Homo sapiens LDLRAD3 – Low-density lipoprotein receptor class A domain-containing protein 3

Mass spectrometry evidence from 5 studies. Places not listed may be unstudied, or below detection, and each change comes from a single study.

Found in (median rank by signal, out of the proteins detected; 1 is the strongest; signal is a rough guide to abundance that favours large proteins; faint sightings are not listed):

• SK-MEL-28 cells; rank 7500 of 11000 (1 study)

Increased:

• MYLIP knockdown vs non-targeting control — lysosomes isolated by Lyso-IP from human K562 CRISPRi cells (total lysosomal extract) — 1.9-fold (n=3)
• ATP6V1E1 knockdown vs non-targeting control — lysosomes isolated by Lyso-IP from human K562 CRISPRi cells (total lysosomal extract) — 3.1-fold (n=3)
• EZH2 inhibitor vs DMSO — human SU-DHL-6 diffuse large B cell lymphoma cells — 2-fold (n=4)
• DOT1L inhibitor plus EZH2 inhibitor vs DMSO — human SU-DHL-6 diffuse large B cell lymphoma cells — 1.7-fold (n=4)

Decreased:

• replicative senescent vs proliferative — total lysate of human IMR90 lung fibroblasts — quantified only in Proliferative (n=4)
• temozolomide for 6 days vs untreated — human U251 glioblastoma cells under continuous temozolomide treatment — 1.6-fold (n=5)
• temozolomide for 21 days vs untreated — human U251 glioblastoma cells under continuous temozolomide treatment — 2.1-fold (n=5)